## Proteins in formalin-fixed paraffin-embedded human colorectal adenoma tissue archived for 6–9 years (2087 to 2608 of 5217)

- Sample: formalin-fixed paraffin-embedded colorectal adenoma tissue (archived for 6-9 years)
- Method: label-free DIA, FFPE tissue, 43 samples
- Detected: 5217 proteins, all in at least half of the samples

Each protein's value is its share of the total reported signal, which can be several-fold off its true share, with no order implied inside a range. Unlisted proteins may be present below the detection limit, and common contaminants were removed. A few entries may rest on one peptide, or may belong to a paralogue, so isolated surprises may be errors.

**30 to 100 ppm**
- Actin-related protein 2/3 complex subunit 1A (A0A1W2PNV4)
- Aladin (AAAS)
- AP2-associated protein kinase 1 (AAK1)
- Mth938 domain-containing protein (AAMDC)
- Abl interactor 1 (ABI1)
- Active breakpoint cluster region-related protein (ABR)
- Acetyl-CoA carboxylase 1 (ACACA)
- Complex I assembly factor ACAD9, mitochondrial (ACAD9)
- Cytosolic acyl coenzyme A thioester hydrolase (ACOT7)
- Peroxisomal acyl-coenzyme A oxidase 1 (ACOX1)
- Acetyl-coenzyme A synthetase 2-like, mitochondrial (ACSS1)
- Adenylosuccinate lyase (ADSL)
- Alkyldihydroxyacetonephosphate synthase, peroxisomal (AGPS)
- Agrin (AGRN)
- Angiotensinogen (AGT)
- AH receptor-interacting protein (AIP)
- Proline-rich AKT1 substrate 1 (AKT1S1)
- Delta-aminolevulinic acid dehydratase (ALAD)
- CD166 antigen (ALCAM)
- Aldehyde dehydrogenase family 16 member A1 (ALDH16A1)
- Alpha-methylacyl-CoA racemase (AMACR)
- Protein AMBP (AMBP)
- Ankyrin-3 (ANK3)
- Ankyrin repeat and SAM domain-containing protein 4B (ANKS4B)
- AP-1 complex subunit sigma-1A (AP1S1)
- AP-2 complex subunit alpha-2 (AP2A2)
- AP-4 complex subunit sigma-1 (AP4S1)
- Serum amyloid P-component (APCS)
- Apolipoprotein C-III (APOC3)
- Apolipoprotein E (APOE)
- Beta-2-glycoprotein 1 (APOH)
- DCC-interacting protein 13-alpha (APPL1)
- DCC-interacting protein 13-beta (APPL2)
- ADP-ribosylation factor 5 (ARF5)
- ADP-ribosylation factor GTPase-activating protein 1 (ARFGAP1)
- ADP-ribosylation factor GTPase-activating protein 2 (ARFGAP2)
- Arginine and glutamate-rich protein 1 (ARGLU1)
- Rho guanine nucleotide exchange factor 12 (ARHGEF12)
- Rho guanine nucleotide exchange factor 16 (ARHGEF16)
- AT-rich interactive domain-containing protein 2 (ARID2)
- ADP-ribosylation factor-like protein 2 (ARL2)
- ADP-ribosylation factor-like protein 3 (ARL3)
- ADP-ribosylation factor-like protein 8A (ARL8A)
- Arylsulfatase A (ARSA)
- Endoplasmic reticulum transmembrane helix translocase (ATP13A1)
- Plasma membrane calcium-transporting ATPase 1 (ATP2B1)
- ATP synthase F(0) complex subunit k, mitochondrial (ATP5MK)
- V-type proton ATPase subunit F (ATP6V1F)
- V-type proton ATPase subunit H (ATP6V1H)
- Phospholipid-transporting ATPase IC (ATP8B1)
- Ataxin-2-like protein (ATXN2L)
- N-acetyllactosaminide beta-1,3-N-acetylglucosaminyltransferase 3 (B3GNT3)
- BPTF-associated chromatin complex component 1 (BACC1)
- BAR/IMD domain-containing adapter protein 2-like 1 (BAIAP2L1)
- 2-oxoisovalerate dehydrogenase subunit beta, mitochondrial (BCKDHB)
- Bcl-2-like protein 15 (BCL2L15)
- Biliverdin reductase A (BLVRA)
- Ribosome biogenesis protein BOP1 (BOP1)
- Bisphosphoglycerate mutase (BPGM)
- UPF0488 protein C8orf33 (C8orf33)
- Soluble calcium-activated nucleotidase 1 (CANT1)
- Cysteine--tRNA ligase, cytoplasmic (CARS1)
- E3 ubiquitin-protein ligase Hakai (CBLL1)
- Coiled-coil domain-containing protein 124 (CCDC124)
- Coiled-coil domain-containing protein 22 (CCDC22)
- Coiled-coil domain-containing protein 9 (CCDC9)
- CD2-associated protein (CD2AP)
- CD2 antigen cytoplasmic tail-binding protein 2 (CD2BP2)
- CD63 antigen (CD63)
- Cell adhesion molecule CEACAM6 (CEACAM6)
- Craniofacial development protein 1 (CFDP1)
- Complement factor H (CFH)
- Calcium homeostasis endoplasmic reticulum protein (CHERP)
- Charged multivesicular body protein 2b (CHMP2B)
- Charged multivesicular body protein 3 (CHMP3)
- Calcium and integrin-binding protein 1 (CIB1)
- Chloride intracellular channel protein 4 (CLIC4)
- ATP-dependent Clp protease proteolytic subunit, mitochondrial (CLPP)
- ATP-dependent clpX-like chaperone, mitochondrial (CLPX)
- Clustered mitochondria homolog (CLUH)
- Citramalyl-CoA lyase, mitochondrial (CLYBL)
- CKLF-like MARVEL transmembrane domain-containing protein 4 (CMTM4)
- Protein cornichon homolog 4 (CNIH4)
- CCR4-NOT transcription complex subunit 1 (CNOT1)
- CCR4-NOT transcription complex subunit 2 (CNOT2)
- 2',3'-cyclic-nucleotide 3'-phosphodiesterase (CNP)
- Cytochrome c oxidase assembly factor 3 homolog, mitochondrial (COA3)
- Conserved oligomeric Golgi complex subunit 8 (COG8)
- Collagen alpha-1(XIV) chain (COL14A1)
- Collagen alpha-1(V) chain (COL5A1)
- Collagen alpha-2(V) chain (COL5A2)
- COMM domain-containing protein 10 (COMMD10)
- Catechol O-methyltransferase domain-containing protein 1 (COMTD1)
- Coatomer subunit gamma-2 (COPG2)
- COP9 signalosome complex subunit 6 (COPS6)
- Ubiquinone biosynthesis protein COQ9, mitochondrial (COQ9)
- Cytochrome c oxidase subunit 7A2-like, mitochondrial (COX7A2L)
- Cleavage and polyadenylation specificity factor subunit 1 (CPSF1)
- Cleavage and polyadenylation specificity factor subunit 2 (CPSF2)
- Cyclic AMP-responsive element-binding protein 1 (CREB1)
- Cysteine-rich protein 2 (CRIP2)
- Beta/gamma crystallin domain-containing protein 1 (CRYBG1)
- Ketimine reductase mu-crystallin (CRYM)
- Cold shock domain-containing protein E1 (CSDE1)
- Cleavage stimulation factor subunit 3 (CSTF3)
- RNA polymerase II subunit A C-terminal domain phosphatase (CTDP1)
- Cullin-1 (CUL1)
- Cullin-4A (CUL4A)
- Cullin-4B (CUL4B)
- Spliceosome-associated protein CWC15 homolog (CWC15)
- Coxsackievirus and adenovirus receptor (CXADR)
- NADH-cytochrome b5 reductase 1 (CYB5R1)
- Sterol 26-hydroxylase, mitochondrial (CYP27A1)
- D-2-hydroxyglutarate dehydrogenase, mitochondrial (D2HGDH)
- Small ribosomal subunit protein mS29 (DAP3)
- Lipoamide acyltransferase component of branched-chain alpha-keto acid dehydrogenase complex, mitochondrial (DBT)
- Dynactin subunit 4 (DCTN4)
- ATP-dependent RNA helicase DDX18 (DDX18)
- Probable ATP-dependent RNA helicase DDX47 (DDX47)
- Delta(24)-sterol reductase (DHCR24)
- 7-dehydrocholesterol reductase (DHCR7)
- Dihydroorotate dehydrogenase (quinone), mitochondrial (DHODH)
- Dehydrogenase/reductase SDR family member 1 (DHRS1)
- Disks large homolog 3 (DLG3)
- DNA methyltransferase 1-associated protein 1 (DMAP1)
- DnaJ homolog subfamily A member 1 (DNAJA1)
- DnaJ homolog subfamily C member 9 (DNAJC9)
- Dipeptidyl peptidase 2 (DPP7)
- Protein Dr1 (DR1)
- Desmocollin-2 (DSC2)
- D-aminoacyl-tRNA deacylase 1 (DTD1)
- Dual oxidase 2 (DUOX2)
- Dual specificity protein phosphatase 23 (DUSP23)
- Transmembrane 9 superfamily member (E9PSI1)
- EGF-containing fibulin-like extracellular matrix protein 1 (EFEMP1)
- Elongation factor-like GTPase 1 (EFL1)
- Eukaryotic translation initiation factor 1b (EIF1B/EIF1)
- Translation initiation factor eIF2B subunit epsilon (EIF2B5)
- Eukaryotic translation initiation factor 3 subunit H (EIF3H)
- Eukaryotic translation initiation factor 3 subunit I (EIF3I)
- Eukaryotic translation initiation factor 5B (EIF5B)
- EARP and GARP complex-interacting protein 1 (EIPR1)
- Elongin-C (ELOC)
- ER membrane protein complex subunit 4 (EMC4)
- Enolase-phosphatase E1 (ENOPH1)
- Protein 4.1 (EPB41)
- Erythrocyte membrane protein band 4.1 like 3 (EPB41L3)
- Ephrin type-B receptor 2 (EPHB2)
- Epsin-1 (EPN1)
- Epidermal growth factor receptor substrate 15 (EPS15)
- Ergosterol biosynthetic protein 28 homolog (ERG28)
- Erlin-1 (ERLIN1)
- Epithelial splicing regulatory protein 1 (ESRP1)
- Exocyst complex component 4 (EXOC4)
- Junctional adhesion molecule A (F11R)
- Fatty acid-binding protein, heart (FABP3)
- FAS-associated factor 1 (FAF1)
- FAS-associated factor 2 (FAF2)
- Fumarylacetoacetase (FAH)
- Oxaloacetate tautomerase FAHD2A, mitochondrial (FAHD2A)
- Fanconi anemia group D2 protein (FANCD2)
- Squalene synthase (FDFT1)
- Fermitin family homolog 2 (FERMT2)
- Four and a half LIM domains protein 1 (FHL1)
- Acidic fibroblast growth factor intracellular-binding protein (FIBP)
- Pre-mRNA 3'-end-processing factor FIP1 (FIP1L1)
- FAD synthase (FLAD1)
- Fragile X messenger ribonucleoprotein 1 (FMR1)
- Fructosamine-3-kinase (FN3K)
- 4-galactosyl-N-acetylglucosaminide 3-alpha-L-fucosyltransferase FUT6 (FUT6)
- Frataxin, mitochondrial (FXN)
- Cyclin-G-associated kinase (GAK)
- Transcriptional repressor p66-alpha (GATAD2A)
- Glutamine amidotransferase-like class 1 domain-containing protein 1 (GATD1)
- Vitamin D-binding protein (GC)
- Glutaryl-CoA dehydrogenase, mitochondrial (GCDH)
- Elongation factor G, mitochondrial (GFM1)
- Gamma-glutamylaminecyclotransferase (GGACT)
- GTPase IMAP family member 4 (GIMAP4)
- PDZ domain-containing protein GIPC1 (GIPC1)
- Golgi-associated plant pathogenesis-related protein 1 (GLIPR2)
- Glutamine synthetase (GLUL)
- GMP reductase 2 (GMPR2)
- Bifunctional UDP-N-acetylglucosamine 2-epimerase/N-acetylmannosamine kinase (GNE)
- Golgin subfamily A member 3 (GOLGA3)
- Golgi integral membrane protein 4 (GOLIM4)
- Golgi membrane protein 1 (GOLM1)
- Golgi phosphoprotein 3-like (GOLPH3L)
- Glutathione peroxidase 3 (GPX3)
- Phospholipid hydroperoxide glutathione peroxidase GPX4 (GPX4)
- G-rich sequence factor 1 (GRSF1)
- Glutamate-rich WD repeat-containing protein 1 (GRWD1)
- Glutathione S-transferase Mu 2 (GSTM2)
- General transcription factor IIF subunit 2 (GTF2F2)
- General transcription factor II-I (GTF2I)
- Glutamyl-tRNA(Gln) amidotransferase subunit C, mitochondrial (H0YIV9)
- Histone H1.3 (H1-3)
- 3-hydroxyanthranilate 3,4-dioxygenase (HAAO)
- Holocytochrome c-type synthase (HCCS)
- Hematopoietic lineage cell-specific protein (HCLS1)
- Hepatoma-derived growth factor-related protein 2 (HDGFL2)
- HEAT repeat-containing protein 1 (HEATR1)
- HEAT repeat-containing protein 3 (HEATR3)
- Protein HGH1 homolog (HGH1)
- Hepatocyte growth factor-regulated tyrosine kinase substrate (HGS)
- Protein HID1 (HID1)
- Adenosine 5'-monophosphoramidase HINT3 (HINT3)
- Histamine N-methyltransferase (HNMT)
- HCLS1-binding protein 3 (HS1BP3)
- Heat shock factor protein 1 (HSF1)
- 17S U2 SnRNP complex component HTATSF1 (HTATSF1)
- Voltage-gated hydrogen channel 1 (HVCN1)
- Insulin-degrading enzyme (IDE)
- Interferon-induced 35 kDa protein (IFI35)
- Probable non-functional immunoglobulin heavy variable 3-35 (IGHV3-35)
- Immunoglobulin heavy variable 3-72 (IGHV3-72)
- Immunoglobulin heavy variable 4-61 (IGHV4-61/IGHV4-39/IGHV4-59/…)
- Immunoglobulin kappa variable 1-27 (IGKV1-27/IGKV1-8/IGKV1-9)
- Immunoglobulin lambda variable 3-9 (IGLV3-9)
- Pro-interleukin-16 (IL16)
- Scaffold protein ILK (ILK)
- Inositol monophosphatase 2 (IMPA2)
- Iron-responsive element-binding protein 2 (IREB2)
- Isochorismatase domain-containing protein 2 (ISOC2)
- Integrin alpha-2 (ITGA2)
- Integrin alpha-3 (ITGA3)
- Inter-alpha-trypsin inhibitor heavy chain H2 (ITIH2)
- Inositol-tetrakisphosphate 1-kinase (ITPK1)
- Protein IWS1 homolog (IWS1)
- Kelch repeat and BTB domain-containing protein 11 (KBTBD11)
- Kinesin light chain 1 (KLC1)
- Kininogen-1 (KNG1)
- Kinectin (KTN1)
- Kynurenine--oxoglutarate transaminase 3 (KYAT3)
- LINE-1 type transposase domain-containing protein 1 (L1TD1)
- L-2-hydroxyglutarate dehydrogenase, mitochondrial (L2HGDH)
- LanC-like protein 2 (LANCL2)
- La-related protein 4B (LARP4B)
- Legumain (LGMN)
- Phospholysine phosphohistidine inorganic pyrophosphate phosphatase (LHPP)
- Lysophospholipid acyltransferase LPCAT4 (LPCAT4)
- Protein LSM12 (LSM12)
- U6 snRNA-associated Sm-like protein LSm5 (LSM5)
- Latent-transforming growth factor beta-binding protein 2 (LTBP2)
- Lysophospholipase-like protein 1 (LYPLAL1)
- Melanoma-associated antigen D2 (MAGED2)
- Mannosyl-oligosaccharide 1,2-alpha-mannosidase IA (MAN1A1)
- Mannosyl-oligosaccharide 1,2-alpha-mannosidase IB (MAN1A2)
- Dual specificity mitogen-activated protein kinase kinase 2 (MAP2K2)
- Dual specificity mitogen-activated protein kinase kinase 3 (MAP2K3)
- Methyl-CpG-binding domain protein 2 (MBD2)
- Muscleblind-like protein 1 (MBNL1)
- Cell surface glycoprotein MUC18 (MCAM)
- Malonyl-CoA-acyl carrier protein transacylase, mitochondrial (MCAT)
- DNA replication licensing factor MCM4 (MCM4)
- DNA replication licensing factor MCM5 (MCM5)
- Major facilitator superfamily domain-containing protein 10 (MFSD10)
- Alpha-1,3-mannosyl-glycoprotein 2-beta-N-acetylglucosaminyltransferase (MGAT1)
- Protein MIX23 (MIX23)
- Corrinoid adenosyltransferase MMAB (MMAB)
- Methylmalonyl-CoA mutase, mitochondrial (MMUT)
- MOB kinase activator 1B (MOB1B/MOB1A)
- MOB kinase activator 2 (MOB2)
- Mannose-P-dolichol utilization defect 1 protein (MPDU1)
- Double-strand break repair protein MRE11 (MRE11)
- Large ribosomal subunit protein uL24m (MRPL24)
- Large ribosomal subunit protein uL3m (MRPL3)
- Large ribosomal subunit protein mL40 (MRPL40)
- Large ribosomal subunit protein mL44 (MRPL44)
- Large ribosomal subunit protein mL46 (MRPL46)
- Large ribosomal subunit protein uL29m (MRPL47)
- Large ribosomal subunit protein mL48 (MRPL48)
- Small ribosomal subunit protein bS16m (MRPS16)
- Large ribosomal subunit protein mL66 (MRPS18A)
- Large ribosomal subunit protein mL65 (MRPS30)
- Small ribosomal subunit protein mS33 (MRPS33)
- Small ribosomal subunit protein uS5m (MRPS5)
- RNA-binding protein Musashi homolog 2 (MSI2)
- NADH-ubiquinone oxidoreductase chain 5 (MT-ND5)
- Metastasis-associated protein MTA1 (MTA1)
- 5-formyltetrahydrofolate cyclo-ligase (MTHFS)
- Mucin-5AC (MUC5AC)
- Mevalonate kinase (MVK)
- Myeloid-associated differentiation marker (MYADM)
- Unconventional myosin-XVIIIa (MYO18A)
- N-alpha-acetyltransferase 15, NatA auxiliary subunit (NAA15)
- NAD kinase 2, mitochondrial (NADK2)
- NEDD8-activating enzyme E1 regulatory subunit (NAE1)
- Nucleosome assembly protein 1 like 1 (NAP1L1)
- Nuclear cap-binding protein subunit 1 (NCBP1)
- Neutral cholesterol ester hydrolase 1 (NCEH1)
- SH2/SH3 adapter protein NCK1 (NCK1)
- BOS complex subunit NCLN (NCLN)
- Nicastrin (NCSTN)
- NADH dehydrogenase [ubiquinone] 1 alpha subcomplex subunit 6 (NDUFA6)
- NADH dehydrogenase [ubiquinone] 1 alpha subcomplex assembly factor 3 (NDUFAF3)
- NADH dehydrogenase [ubiquinone] 1 beta subcomplex subunit 9 (NDUFB9)
- NADH dehydrogenase [ubiquinone] iron-sulfur protein 4, mitochondrial (NDUFS4)
- NADH dehydrogenase [ubiquinone] iron-sulfur protein 5 (NDUFS5)
- Adaptin ear-binding coat-associated protein 1 (NECAP1)
- Adaptin ear-binding coat-associated protein 2 (NECAP2)
- E3 ubiquitin-protein ligase NEDD4-like (NEDD4L)
- Negative elongation factor A (NELFA)
- Negative elongation factor B (NELFB)
- Neudesin (NENF)
- NHS-like protein 3 (NHSL3)
- Nidogen-2 (NID2)
- Protein NipSnap homolog 3A (NIPSNAP3A)
- Deaminated glutathione amidase (NIT1)
- NPC intracellular cholesterol transporter 2 (NPC2)
- Nuclear receptor-binding protein (NRBP1)
- Nuclear respiratory factor 1 (NRF1)
- Sterol-4-alpha-carboxylate 3-dehydrogenase, decarboxylating (NSDHL)
- Cytosolic purine 5'-nucleotidase (NT5C2)
- Iron-sulfur cluster transfer protein NUBPL (NUBPL)
- NudC domain-containing protein 2 (NUDCD2)
- U8 snoRNA-decapping enzyme (NUDT16)
- ADP-sugar pyrophosphatase (NUDT5)
- Nuclear pore complex protein Nup107 (NUP107)
- Nuclear pore complex protein Nup205 (NUP205)
- Nuclear pore complex protein Nup98-Nup96 (NUP98)
- Nuclear RNA export factor 1 (NXF1)
- Ornithine aminotransferase, mitochondrial (OAT)
- Protein O-GlcNAcase (OGA)
- Opioid growth factor receptor (OGFR)
- Dynamin-like GTPase OPA1, mitochondrial (OPA1)
- Olfactory receptor 6N2 (OR6N2)
- Protein OS-9 (OS9)
- Esterase OVCA2 (OVCA2)
- RNA polymerase II-associated factor 1 homolog (PAF1)
- Platelet-activating factor acetylhydrolase IB subunit beta (PAFAH1B1)
- Pterin-4-alpha-carbinolamine dehydratase (PCBD1)
- Prenylcysteine oxidase 1 (PCYOX1)
- 2',5'-phosphodiesterase 12 (PDE12)
- Pyruvate dehydrogenase protein X component, mitochondrial (PDHX)
- Protein disulfide-isomerase A5 (PDIA5)
- [Pyruvate dehydrogenase (acetyl-transferring)] kinase isozyme 3, mitochondrial (PDK3)
- PDZ and LIM domain protein 3 (PDLIM3)
- Peflin (PEF1)
- Proline-, glutamic acid- and leucine-rich protein 1 (PELP1)
- Prefoldin subunit 1 (PFDN1)
- Prefoldin subunit 2 (PFDN2)
- Prefoldin subunit 4 (PFDN4)
- Prefoldin subunit 6 (PFDN6)
- ATP-dependent 6-phosphofructokinase, muscle type (PFKM)
- Profilin-2 (PFN2)
- PHD finger-like domain-containing protein 5A (PHF5A)
- 14 kDa phosphohistidine phosphatase (PHPT1)
- GPI-anchor transamidase component PIGS (PIGS)
- PIH1 domain-containing protein 1 (PIH1D1)
- Peptidyl-prolyl cis-trans isomerase NIMA-interacting 1 (PIN1)
- PITH domain-containing protein 1 (PITHD1)
- Serine/threonine-protein kinase N2 (PKN2)
- Plasminogen (PLG)
- Plasminogen receptor (KT) (PLGRKT)
- Phospholipid phosphatase 2 (PLPP2)
- Mitochondrial-processing peptidase subunit alpha (PMPCA)
- Phosphomevalonate kinase (PMVK)
- Bifunctional polynucleotide phosphatase/kinase (PNKP)
- Pinin (PNN)
- Polyribonucleotide nucleotidyltransferase 1, mitochondrial (PNPT1)
- GDP-fucose protein O-fucosyltransferase 1 (POFUT1)
- Polymerase delta-interacting protein 3 (POLDIP3)
- DNA-directed RNA polymerase II subunit RPB4 (POLR2D)
- Peptidyl-prolyl cis-trans isomerase-like 1 (PPIL1)
- Peptidyl-prolyl cis-trans isomerase-like 4 (PPIL4)
- Protein phosphatase 1A (PPM1A)
- Protein phosphatase 1G (PPM1G)
- Serine/threonine-protein phosphatase PP1-gamma catalytic subunit (PPP1CC)
- Nuclear inhibitor of protein phosphatase 1 (PPP1R8)
- Calcineurin subunit B type 1 (PPP3R1)
- cAMP-dependent protein kinase type I-alpha regulatory subunit (PRKAR1A)
- U4/U6 small nuclear ribonucleoprotein Prp3 (PRPF3)
- U4/U6 small nuclear ribonucleoprotein Prp31 (PRPF31)
- Pre-mRNA-splicing factor 38B (PRPF38B)
- U4/U6 small nuclear ribonucleoprotein Prp4 (PRPF4)
- Presenilin-1 (PSEN1)
- Small ribosomal subunit protein mS39 (PTCD3)
- Prostaglandin reductase 3 (PTGR3)
- Focal adhesion kinase 1 (PTK2)
- Tyrosine-protein phosphatase non-receptor type 1 (PTPN1)
- Tyrosine-protein phosphatase non-receptor type 23 (PTPN23)
- Receptor-type tyrosine-protein phosphatase C (PTPRC)
- Receptor-type tyrosine-protein phosphatase kappa (PTPRK)
- Putative peptidyl-tRNA hydrolase PTRHD1 (PTRHD1)
- Pseudouridine-5'-phosphatase (PUDP)
- Transcriptional regulator protein Pur-beta (PURB)
- Pyrroline-5-carboxylate reductase 2 (PYCR2)
- Queuosine 5'-phosphate N-glycosylase/hydrolase (QNG1)
- Nicotinate-nucleotide pyrophosphorylase [carboxylating] (QPRT)
- Queuine tRNA-ribosyltransferase catalytic subunit 1 (QTRT1)
- Ras-related protein Rab-21 (RAB21)
- Double-strand-break repair protein rad21 homolog (RAD21)
- Ras-related protein Rap-2b (RAP2B)
- Histone-binding protein RBBP4 (RBBP4)
- Splicing factor 45 (RBM17)
- Pre-mRNA-splicing factor RBM22 (RBM22)
- RNA-binding protein 25 (RBM25)
- RNA-binding protein 4 (RBM4)
- Retinol dehydrogenase 14 (RDH14)
- ATP-dependent DNA helicase Q1 (RECQL)
- Reticulophagy regulator 3 (RETREG3)
- Mitochondrial Rho GTPase 1 (RHOT1)
- RNA-binding protein RO60 (RO60)
- Protein XRP2 (RP2)
- Replication protein A 70 kDa DNA-binding subunit (RPA1)
- Replication protein A 14 kDa subunit (RPA3)
- Ribulose-phosphate 3-epimerase (RPE)
- Regulation of nuclear pre-mRNA domain-containing protein 1B (RPRD1B)
- Ribonucleoside-diphosphate reductase subunit M2 (RRM2)
- RRP12-like protein (RRP12)
- RNA 3'-terminal phosphate cyclase (RTCA)
- RNA polymerase-associated protein RTF1 homolog (RTF1)
- Phosphatidylinositol-3-phosphatase SAC1 (SACM1L)
- SUMO-activating enzyme subunit 1 (SAE1)
- Specifically androgen-regulated gene protein (SARG)
- Scinderin (SCIN)
- Protein SCO2 homolog, mitochondrial (SCO2)
- Signal peptidase complex catalytic subunit SEC11C (SEC11C)
- SEC23-interacting protein (SEC23IP)
- Protein transport protein Sec24D (SEC24D)
- Protein transport protein Sec61 subunit gamma (SEC61G)
- Protein sel-1 homolog 1 (SEL1L)
- Selenoprotein H (SELENOH)
- Selenide, water dikinase 2 (SEPHS2)
- Septin-8 (SEPTIN8)
- Plasma protease C1 inhibitor (SERPING1)
- Small G protein signaling modulator 3 (SGSM3)
- SHC-transforming protein 1 (SHC1)
- Shootin-1 (SHTN1)
- Single Ig IL-1-related receptor (SIGIRR)
- Superkiller complex protein 8 (SKIC8)
- SLAIN motif-containing protein 2 (SLAIN2)
- Monocarboxylate transporter 1 (SLC16A1)
- Neutral amino acid transporter B(0) (SLC1A5)
- Long-chain fatty acid transport protein 2 (SLC27A2)
- Choline transporter-like protein 1 (SLC44A1)
- STE20-like serine/threonine-protein kinase (SLK)
- Structural maintenance of chromosomes protein 3 (SMC3)
- Structural maintenance of chromosomes protein 4 (SMC4)
- Spermine synthase (SMS)
- Smoothelin (SMTN)
- SNARE-associated protein Snapin (SNAPIN)
- Vacuolar-sorting protein SNF8 (SNF8)
- Sorting nexin-17 (SNX17)
- Sorting nexin-5 (SNX5)
- Protein spinster homolog 1 (SPNS1)
- Sequestosome-1 (SQSTM1)
- Splicing regulatory glutamine/lysine-rich protein 1 (SREK1)
- Signal recognition particle subunit SRP72 (SRP72)
- SRSF protein kinase 1 (SRPK1)
- Alpha-N-acetylgalactosaminide alpha-2,6-sialyltransferase 6 (ST6GALNAC6)
- Stimulator of interferon genes protein (STING1)
- Serine/threonine-protein kinase 24 (STK24)
- STE20/SPS1-related proline-alanine-rich protein kinase (STK39)
- Serine-threonine kinase receptor-associated protein (STRAP)
- Syntaxin-12 (STX12)
- Syntaxin-binding protein 3 (STXBP3)
- Syntaxin-binding protein 6 (STXBP6)
- SURP and G-patch domain-containing protein 1 (SUGP1)
- Sulfotransferase 2B1 (SULT2B1)
- Transcription elongation factor SPT6 (SUPT6H)
- Surfeit locus protein 1 (SURF1)
- Switch-associated protein 70 (SWAP70)
- SYNJ2BP-COX16
- Transforming acidic coiled-coil-containing protein 1 (TACC1)
- TAR DNA-binding protein 43 (TARDBP)
- Threonine--tRNA ligase, mitochondrial (TARS2)
- TBC1 domain family member 15 (TBC1D15)
- TBC1 domain family member 4 (TBC1D4)
- FAST kinase domain-containing protein 4 (TBRG4)
- Thromboxane-A synthase (TBXAS1)
- Tyrosyl-DNA phosphodiesterase 2 (TDP2)
- Very-long-chain enoyl-CoA reductase (TECR)
- Dimethyladenosine transferase 1, mitochondrial (TFB1M)
- Nucleolysin TIAR (TIAL1)
- Metalloproteinase inhibitor 1 (TIMP1)
- Tubulointerstitial nephritis antigen-like (TINAGL1)
- Transmembrane emp24 domain-containing protein 4 (TMED4)
- Transmembrane protein 51 (TMEM51)
- Thioredoxin-related transmembrane protein 4 (TMX4)
- Transportin-3 (TNPO3)
- Target of Myb1 membrane trafficking protein (TOM1)
- EKC/KEOPS complex subunit TP53RK (TP53RK)
- Translationally-controlled tumor protein (TPT1)
- Tumor necrosis factor receptor type 1-associated DEATH domain protein (TRADD)
- E3 ubiquitin-protein ligase TRIM21 (TRIM21)
- E3 ubiquitin/ISG15 ligase TRIM25 (TRIM25)
- TRIO and F-actin-binding protein (TRIOBP)
- Activating signal cointegrator 1 (TRIP4)
- Tumor susceptibility gene 101 protein (TSG101)
- Tetratricopeptide repeat protein 1 (TTC1)
- Tetratricopeptide repeat protein 19, mitochondrial (TTC19)
- Tubulin beta-6 chain (TUBB6)
- Gamma-tubulin complex component 2 (TUBGCP2)
- Alpha-taxilin (TXLNA)
- Thioredoxin reductase 1, cytoplasmic (TXNRD1)
- Thioredoxin reductase 2, mitochondrial (TXNRD2)
- Ubiquitin-like modifier-activating enzyme 6 (UBA6)
- Ubiquitin-associated protein 2-like (UBAP2L)
- Ubiquitin-conjugating enzyme E2 D1 (UBE2D1)
- NEDD8-conjugating enzyme Ubc12 (UBE2M)
- Ubiquitin-like domain-containing CTD phosphatase 1 (UBLCP1)
- Ubiquitin carboxyl-terminal hydrolase isozyme L5 (UCHL5)
- UDP-glucuronosyltransferase 1A10 (UGT1A10)
- UDP-glucuronosyltransferase 2B17 (UGT2B17)
- Protein unc-45 homolog A (UNC45A)
- Ubiquitin carboxyl-terminal hydrolase 9X (USP9X)
- Vesicle-associated membrane protein 8 (VAMP8)
- Villin-like protein (VILL)
- Vacuolar protein sorting-associated protein 11 homolog (VPS11)
- WD repeat-containing protein 13 (WDR13)
- WAS/WASL-interacting protein family member 2 (WIPF2)
- Exportin-1 (XPO1)
- DNA repair protein XRCC1 (XRCC1)
- Protein YIPF6 (YIPF6)
- YTH domain-containing family protein 2 (YTHDF2)
- YTH domain-containing family protein 3 (YTHDF3)
- Zinc finger C3HC-type protein 1 (ZC3HC1)
- Zinc finger CCHC domain-containing protein 8 (ZCCHC8)
- Zinc finger protein 706 (ZNF706)
- Zinc finger Ran-binding domain-containing protein 2 (ZRANB2)